## UBAP2 (Ubiquitin-associated protein 2) in Homo sapiens (entries 1 to 216 of 649)

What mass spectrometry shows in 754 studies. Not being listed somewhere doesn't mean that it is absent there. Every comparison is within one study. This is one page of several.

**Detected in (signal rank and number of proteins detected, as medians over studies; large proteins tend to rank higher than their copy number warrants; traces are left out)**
• naive pluripotent stem cells  no. 350 of 4300 (1 study)
• LM2 cells  no. 740 of 7400 (1 study)
• HEK293T cells (Homo sapiens with Severe acute respiratory syndrome coronavirus 2)  no. 720 of 5200 (1 study)
• RC-K8 cells  no. 950 of 7800 (1 study)
• trophectoderm-like cells  no. 1100 of 8600 (1 study)
• melanoma cells  no. 1000 of 7400 (1 study)
• OVCAR-8 cells  no. 940 of 6300 (2 studies, 640 to 1200)
• OCI-Ly1 cells  no. 1100 of 7900 (1 study)
• HMy2.C1R cells  no. 1100 of 7700 (1 study)
• cultured breast cell line  no. 1000 of 6900 (1 study)
• BeWo b30 cells  no. 830 of 4000 (1 study)
• SNU-C5 cells (Homo sapiens with Escherichia coli)  no. 1300 of 9100 (1 study)
• SNU-C5 cells  no. 1300 of 8000 (1 study)
• urothelial cells  no. 1300 of 7500 (1 study)
• OV81.2 cells  no. 1300 of 7200 (1 study)
• urothelial cells (Homo sapiens with BK polyomavirus)  no. 1300 of 7500 (1 study)
• MOLT-4 cells  no. 1100 of 5600 (2 studies, 1000 to 1200)
• luminal progenitor cells  no. 1200 of 5800 (1 study)
• SKOV3-IP1 cells  no. 1300 of 6300 (1 study)
• induced pluripotent stem cells  no. 1400 of 7300 (18 studies, middle half 1200 to 2600)
• K029A cells  no. 1400 of 6600 (1 study)
• GSC456 glioblastoma stem cells  no. 1400 of 7000 (1 study)
• A1847 cells  no. 1100 of 4400 (1 study)
• embryoid bodies  no. 1500 of 7200 (1 study)
• KBM-7 cells  no. 1500 of 7500 (1 study)
• MCF7 and T47D cells  no. 1500 of 7400 (1 study)
• PEO1 cells  no. 1400 of 6300 (1 study)
• T2 cells  no. 1200 of 4700 (1 study)
• renal proximal tubular epithelial cells  no. 1600 of 7500 (1 study)
• renal proximal tubular epithelial cells (Homo sapiens with BK polyomavirus)  no. 1600 of 7500 (1 study)
• ERα-CALUX cells  no. 1200 of 4700 (1 study)
• A431/CCKBR cells  no. 1100 of 3500 (1 study)
• colon cancer cells  no. 1400 of 6100 (1 study)
• Panc-1 cells  no. 1400 of 6200 (6 studies, 1200 to 2100)
• NUGC-4 cells  no. 890 of 2300 (1 study)
• HaCaT cells (Homo sapiens with Human alphaherpesvirus 1)  no. 1400 of 5800 (1 study)
• embryonic stem cells  no. 1600 of 7100 (6 studies, 1300 to 2900)
• SCaBER cells  no. 1400 of 5400 (1 study)
• LS180 cells  no. 2000 of 11000 (1 study)
• dermal microvascular endothelial cells  no. 1500 of 6700 (2 studies, 1500 to 1600)
• Flp-In T-REx 293 cells  no. 1700 of 8300 (1 study)
• ChiPS4 cells  no. 1200 of 3900 (1 study)
• cervical squamous cell carcinoma cells  no. 1500 of 6300 (1 study)
• NALM-6 cells  no. 1700 of 8100 (1 study)
• tumor pericytes  no. 1400 of 5600 (1 study)
• SW620 cells  no. 1600 of 6500 (5 studies, 1100 to 2700)
• MEL202 R625G-DEG cells  no. 1700 of 7900 (1 study)
• bone marrow mesenchymal stem cells  no. 1600 of 7100 (1 study)
• SCC13 cells  no. 1300 of 4400 (1 study)
• head and neck squamous cell carcinoma tumor  no. 1900 of 9200 (1 study)
• HFE145 cells  no. 970 of 2400 (1 study)
• GP2d cells  no. 1600 of 6200 (1 study)
• JJN-3 cells  no. 1800 of 8400 (1 study)
• urothelial tumoroids  no. 1200 of 3800 (1 study)
• colorectal cancer organoids  no. 1600 of 6300 (2 studies, 920 to 2300)
• MelJuSo cells  no. 1700 of 6700 (1 study)
• pancreatic cancer cell lines  no. 1200 of 3500 (1 study)
• HUVEC-CS cells  no. 1600 of 5900 (1 study)
• HPAC cells  no. 1600 of 6100 (1 study)
• synovial fibroblasts  no. 970 of 2200 (1 study)
• hematopoietic stem cells  no. 1200 of 3500 (1 study)
• HFFF2 cells (Homo sapiens with Human betaherpesvirus 5)  no. 1700 of 6800 (1 study)
• 1BR3-hTERT cells  no. 1800 of 7400 (1 study)
• MKN45 cells  no. 1100 of 2400 (1 study)
• LS174T cells  no. 1500 of 4700 (2 studies, 1300 to 1600)
• urothelial tumor cells  no. 1300 of 3700 (1 study)
• OCI-AML2 cells  no. 1600 of 5200 (2 studies, 1200 to 1900)
• imBMEP-A cells  no. 1300 of 3500 (1 study)
• germinal vesicle oocytes  no. 1700 of 6000 (1 study)
• HCT-15 cells  no. 1700 of 5900 (2 studies, 840 to 2500)
• A-498 cells  no. 1600 of 5300 (2 studies, 1300 to 1900)
• H9 embryonic stem cells  no. 1500 of 4600 (1 study)
• SK-MEL-239 cells  no. 1500 of 4700 (1 study)
• 1321N1 cells  no. 2300 of 11000 (1 study)
• blastocyst  no. 1700 of 5800 (1 study)
• HMC3 cells  no. 2000 of 8100 (2 studies, 2000 to 2100)
• KG-1 cells  no. 1700 of 6000 (1 study)
• WM239A cells  no. 1900 of 7200 (1 study)
• A549 cells (Homo sapiens with Influenza B virus)  no. 1700 of 5300 (1 study)
• LS1034 cells  no. 2000 of 7900 (1 study)
• ovarian clear cell carcinoma cells  no. 1800 of 6100 (1 study)
• SEM cells  no. 2100 of 8100 (1 study)
• AsPC-1 cells  no. 1700 of 5300 (2 studies)
• MM.1S cells  no. 1700 of 5600 (8 studies, middle half 1200 to 2200)
• HD-MB03 cells  no. 1500 of 4300 (2 studies, 1200 to 1900)
• KM12 cells  no. 1700 of 5500 (2 studies, 1200 to 2300)
• D283 Med cells  no. 2300 of 9600 (1 study)
• HCT116 cells  no. 1700 of 5400 (32 studies, middle half 1400 to 2200)
• RKO cells  no. 1800 of 5600 (8 studies, middle half 1400 to 2000)
• Panc 10.05 cells  no. 1700 of 5500 (1 study)
• KM12L4a cells  no. 1800 of 5600 (1 study)
• MOLT-16 cells  no. 1400 of 3400 (1 study)
• prostate cancer cells  no. 1800 of 5800 (2 studies, 1300 to 2300)
• Caki-2 cells  no. 1400 of 3300 (1 study)
• Kasumi-1 cells  no. 1600 of 4500 (3 studies, 1400 to 2700)
• THP-1 cells  no. 1800 of 5900 (13 studies, middle half 1600 to 2300)
• HAP1 cells  no. 2000 of 7100 (11 studies, middle half 1700 to 2300)
• trophectoderm stem cells  no. 1300 of 3000 (1 study)
• SK-N-BE(2) cells  no. 1900 of 6600 (2 studies, 1300 to 2600)
• H441 cells  no. 2100 of 7700 (2 studies, 1600 to 2600)
• H4 cells  no. 1700 of 5100 (1 study)
• mesangial cells  no. 2000 of 6800 (1 study)
• HEK293 Flp-In cells  no. 2200 of 8400 (1 study)
• SK-MEL-28 cells  no. 2500 of 11000 (1 study)
• WM-266-4 cells  no. 1200 of 2500 (1 study)
• LNCaP AI cells  no. 2000 of 6700 (1 study)
• U-87 MG cells  no. 2100 of 7400 (3 studies, 2100 to 2800)
• hTERT RPE-1 cells  no. 2100 of 7100 (3 studies, 1500 to 2500)
• neural progenitor cells  no. 2100 of 7500 (2 studies, 1500 to 2700)
• SW480 cells  no. 2000 of 6700 (8 studies, middle half 1300 to 2200)
• Patu-T cells  no. 1300 of 2800 (1 study)
• ACHN cells  no. 1400 of 3400 (1 study)
• SW1990 cells  no. 2100 of 7000 (1 study)
• trophoblast stem cells  no. 1800 of 5200 (2 studies, 750 to 2800)
• EBC-1 cells  no. 1800 of 5000 (2 studies, 1100 to 2400)
• SK-MEL-2 cells  no. 2000 of 6600 (1 study)
• SD-1 cells  no. 1900 of 5700 (1 study)
• breast cell lines  no. 1200 of 2300 (1 study)
• EGI-1 cells  no. 1900 of 5800 (1 study)
• K562 cells  no. 2000 of 6200 (20 studies, middle half 1500 to 2600)
• TIG-3 cells  no. 2100 of 6700 (1 study)
• A549-hACE2 cells (Homo sapiens with Severe acute respiratory syndrome coronavirus 2)  no. 2100 of 6700 (1 study)
• COR-L24 cells  no. 2300 of 8500 (1 study)
• A549-hACE2 cells  no. 2100 of 6700 (1 study)
• U1 cells (Homo sapiens with Human immunodeficiency virus 1)  no. 2100 of 6400 (1 study)
• mesenchymal stem cells  no. 2100 of 6900 (2 studies, 1800 to 2500)
• A549 cells  no. 2000 of 6300 (25 studies, middle half 1800 to 2600)
• U2OS cells  no. 1900 of 5400 (17 studies, middle half 1800 to 2400)
• Ramos cells  no. 1700 of 4500 (5 studies, 1100 to 2800)
• 22Rv1 cells  no. 1900 of 5100 (8 studies, middle half 1300 to 2700)
• A549-ACE2 cells (Homo sapiens with Severe acute respiratory syndrome coronavirus 2)  no. 2000 of 5700 (3 studies, 1500 to 2200)
• OKF6/TERT1 cells  no. 1700 of 4100 (1 study)
• PEER cells  no. 1500 of 3400 (1 study)
• CCRF-CEM cells  no. 1600 of 3600 (1 study)
• Jurkat cells  no. 2100 of 6500 (15 studies, middle half 1700 to 2800)
• SW480 and SW620 cells  no. 1600 of 3700 (1 study)
• OVCAR-3 cells  no. 2300 of 7300 (3 studies, 1200 to 3100)
• HT-29 cells  no. 2300 of 7500 (5 studies, 1400 to 5100)
• HBEC3-KT cells  no. 1800 of 4600 (1 study)
• lymphoma cell lines  no. 2600 of 9100 (1 study)
• Huh1 cells  no. 2100 of 5900 (2 studies, 1500 to 2600)
• AC16 cells  no. 2200 of 6500 (2 studies, 1600 to 2700)
• NCI-H1568 cells  no. 2300 of 7200 (1 study)
• B-ALL cells  no. 1200 of 1800 (1 study)
• BT-549 cells  no. 2300 of 7000 (3 studies, 1300 to 2600)
• NCI-H929 cells  no. 2500 of 8500 (1 study)
• gastric cancer cell lines  no. 2400 of 7500 (1 study)
• NB4 cells  no. 1900 of 4900 (2 studies, 1300 to 2500)
• hCMEC/D3 cells  no. 2000 of 5500 (2 studies, 1900 to 2100)
• stem cell-derived cerebral organoids  no. 2000 of 5600 (1 study)
• RS4;11 cells  no. 2100 of 5800 (1 study)
• ALL-SIL cells  no. 1600 of 3300 (1 study)
• H460 cells  no. 2200 of 6500 (1 study)
• Flp-In 293 cells  no. 2400 of 7700 (1 study)
• retinal pigment epithelium  no. 2300 of 7100 (1 study)
• A549-ACE2 cells  no. 2100 of 5700 (3 studies, 1600 to 2500)
• AC16 cells (Homo sapiens with Severe acute respiratory syndrome coronavirus 2)  no. 1800 of 4400 (1 study)
• P12-ICHIKAWA cells  no. 1600 of 3300 (1 study)
• A549 cells (Homo sapiens with Severe acute respiratory syndrome coronavirus 2)  no. 1800 of 4100 (4 studies, 1300 to 2200)
• foreskin fibroblasts  no. 2400 of 7200 (1 study)
• A549 cells (Homo sapiens with Human adenovirus C serotype 5)  no. 2100 of 5600 (1 study)
• Caco-2 cells (Homo sapiens with Severe acute respiratory syndrome coronavirus 2)  no. 2000 of 5100 (4 studies, 1900 to 2600)
• PL-21 cells  no. 2100 of 5700 (1 study)
• KMS-34 cells  no. 1900 of 4700 (1 study)
• giant cell tumor of bone cells  no. 2400 of 7000 (1 study)
• MIA PaCa-2 cells  no. 2200 of 6100 (7 studies, 1800 to 3800)
• HGEK-16 gingival keratinocytes (Homo sapiens with Aggregatibacter aphrophilus with Aggregatibacter actinomycetemcomitans)  no. 1600 of 3300 (1 study)
• VL-17A cells  no. 2200 of 6100 (1 study)
• HEK293T cells  no. 2100 of 5600 (38 studies, middle half 1900 to 2600)
• HPB-ALL cells  no. 1600 of 3200 (1 study)
• BJ-5ta cells  no. 2300 of 6400 (1 study)
• bronchial epithelial cells (Homo sapiens with Severe acute respiratory syndrome coronavirus 2)  no. 2100 of 5400 (1 study)
• DU145 cells  no. 2300 of 6200 (2 studies, 1600 to 2900)
• cholangiocytes  no. 2500 of 7500 (1 study)
• A2780 cells  no. 2200 of 6100 (4 studies, 920 to 3400)
• PANC-1 and stellate cell co-culture  no. 1300 of 2200 (1 study)
• A549-ACE2 cells (Homo sapiens with Severe acute respiratory syndrome-related coronavirus)  no. 2200 of 5700 (1 study)
• H1975 cells  no. 1600 of 3000 (1 study)
• Calu-3 cells (Homo sapiens with Severe acute respiratory syndrome coronavirus 2)  no. 2500 of 7400 (4 studies, 1400 to 3100)
• HSB-2 cells  no. 1700 of 3300 (1 study)
• N/TERT keratinocytes  no. 2000 of 4700 (1 study)
• SNU-387 cells  no. 2300 of 6300 (2 studies, 1800 to 2800)
• SiHa cells (Homo sapiens with Human papillomavirus type 16)  no. 1800 of 3900 (1 study)
• LOUCY cells  no. 1700 of 3600 (1 study)
• bronchial epithelial cells  no. 1800 of 3600 (2 studies, 1200 to 2300)
• T24 cells  no. 2600 of 7700 (2 studies, 1100 to 4000)
• HGEK-16 gingival keratinocytes  no. 1600 of 3100 (1 study)
• NCI-H1650 cells  no. 1700 of 3300 (1 study)
• OCI-AML5 cells  no. 2200 of 5900 (1 study)
• HFFF-TERT fibroblasts (Homo sapiens with Human betaherpesvirus 5)  no. 2500 of 7000 (2 studies, 1600 to 3300)
• iPSC-derived cardiomyocyte differentiation culture  no. 2000 of 4400 (1 study)
• MDA-MB-435 cells  no. 1300 of 2000 (1 study)
• cancer cell lines  no. 2500 of 6900 (2 studies, 2000 to 3000)
• KARPAS-45 cells  no. 1700 of 3400 (1 study)
• RERF-LC-KJ cells  no. 1700 of 3300 (1 study)
• RPMI-8226 cells  no. 2400 of 6200 (2 studies, 1700 to 3000)
• osteosarcoma cells  no. 2500 of 7100 (1 study)
• Burkitt lymphoma tumor  no. 2100 of 4900 (1 study)
• H1299 cells  no. 2600 of 7300 (3 studies, 1900 to 4400)
• Huh7 cells (Homo sapiens with MERS coronavirus)  no. 2500 of 6900 (1 study)
• BE(2)-C cells  no. 2200 of 5400 (2 studies, 2000 to 2400)
• Huh7 cells  no. 2600 of 7500 (8 studies, middle half 2500 to 3200)
• BEAS-2B cells  no. 2200 of 5200 (2 studies, 1800 to 2600)
• BT-20 cells  no. 2400 of 6000 (2 studies, 2200 to 2600)
• HL-60 cells  no. 2300 of 5500 (4 studies, 1600 to 3100)
• SQ20B cells  no. 1700 of 3200 (1 study)
• MDA-MB-231 cells  no. 2100 of 4900 (27 studies, middle half 1600 to 2600)
• pluripotent stem cells  no. 2300 of 5600 (1 study)
• brain endothelial cells  no. 2800 of 8500 (1 study)
• iPSC-derived cardiomyocytes  no. 2400 of 6200 (5 studies, 1500 to 3400)
• SUP-T1 cells  no. 1700 of 3100 (1 study)
• TEX cells  no. 2500 of 6800 (1 study)
• HaCaT cells  no. 2600 of 7100 (4 studies, 1500 to 4400)
• HT-1080 cells  no. 2400 of 6200 (4 studies, 2000 to 4300)
• HEL cells  no. 2300 of 5500 (1 study)
• THP-1 macrophages (Homo sapiens with Vaccinia virus)  no. 2600 of 7200 (1 study)